Title: Oryza sativa Os08g0556600 – NADH dehydrogenase [ubiquinone] iron-sulfur protein 5 [Q6ZJ19]

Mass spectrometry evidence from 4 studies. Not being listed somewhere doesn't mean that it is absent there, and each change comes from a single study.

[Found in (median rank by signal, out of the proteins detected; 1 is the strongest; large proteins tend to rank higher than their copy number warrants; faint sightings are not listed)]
* shoot (Oryza sativa with Rhizoctonia solani) — #1600 of 4300 (1 study)
* seed — #1900 of 6000 (1 study)
* shoot — #2100 of 4300 (1 study)
* leaf — #2900 of 6800 (2 studies, 2500 to 3300)